## Rattus norvegicus Wdr7 – WD repeat-containing protein 7

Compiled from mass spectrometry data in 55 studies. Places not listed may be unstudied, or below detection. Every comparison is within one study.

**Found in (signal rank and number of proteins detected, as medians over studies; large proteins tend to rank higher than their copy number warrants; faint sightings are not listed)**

  lateral septum  #150 of 3800 (1 study)
  medial amygdala  #240 of 4500 (1 study)
  neurointermediate lobe of pituitary  #310 of 7400 (2 studies, 280 to 340)
  hippocampus  #360 of 4200 (10 studies, middle half 280 to 450)
  neocortex  #390 of 3300 (1 study)
  medial prefrontal cortex  #480 of 4500 (1 study)
  frontal cortex  #640 of 5800 (2 studies, 200 to 1100)
  spinal dorsal horn  #390 of 1700 (1 study)
  cerebellum molecular layer  #700 of 5100 (1 study)
  visual cortex  #460 of 1900 (1 study)
  brain  #650 of 3200 (9 studies, middle half 400 to 860)
  cerebral cortex  #790 of 3900 (1 study)
  heart ventricle  #630 of 2100 (1 study)
  cerebellar white matter  #990 of 4900 (1 study)
  nucleus accumbens  #1100 of 5900 (2 studies, 540 to 1700)
  cortical neurons  #1200 of 4700 (1 study)
  PC12 cells  #1300 of 2700 (2 studies, 760 to 1900)
  spinal cord  #1900 of 5500 (4 studies, 870 to 2300)
  cultured neuronal cells  #2300 of 6300 (1 study)
  NR8383 cells  #2500 of 6000 (1 study)
  trigeminal ganglion  #2300 of 4800 (1 study)
  testis  #1900 of 2800 (1 study)
  INS-1E cells  #3700 of 10000 (1 study)
  spermatocytes  #2500 of 4300 (1 study)
  spermatids  #2500 of 4200 (1 study)
  kidney  #3500 of 7600 (2 studies, 3100 to 4000)
  left atrium  #3100 of 5600 (1 study)
  right atrium  #3200 of 5700 (1 study)
  heart  #3500 of 6700 (1 study)
  cardiomyocytes  #3200 of 5500 (1 study)
  Sertoli cells  #2900 of 4400 (1 study)
  left ventricle  #3400 of 5400 (1 study)
  right ventricle  #3400 of 5300 (1 study)
  primitive heart tube  #4300 of 7100 (1 study)

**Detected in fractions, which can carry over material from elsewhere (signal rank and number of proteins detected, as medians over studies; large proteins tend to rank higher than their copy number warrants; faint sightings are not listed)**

  brain, synaptic vesicles  #88 of 2300 (2 studies, 74 to 100)
  frontal cortex, synaptosomes  #220 of 6700 (1 study)
  cultured neurons, membranes  #130 of 2300 (1 study)
  hippocampus, synaptosomes  #240 of 2100 (1 study)
  prefrontal cortex, synaptosomes  #220 of 1800 (1 study)
  hippocampus, synaptoneurosomes  #360 of 3800 (1 study)
  striatum, membranes  #340 of 2400 (1 study)

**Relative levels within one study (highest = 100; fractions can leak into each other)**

  brain 100, testis 9, lung 8, kidney 7, down to spleen 6
  fractions of INS-1E cells: cytoplasm 100, membranes 72, whole 57, nucleus 19

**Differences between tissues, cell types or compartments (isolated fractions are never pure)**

  synaptic vesicle fraction vs synaptosome fraction — Rattus norvegicus brain — 8.8× higher (n=3)
  brain vs liver — Rattus norvegicus — quantified only in brain (n=3)
  nucleus vs total lysate — Rattus norvegicus INS-1E cells — 3× lower (n=3)
  liver vs brain — Rattus norvegicus — 11× lower (n=8, technical repeats)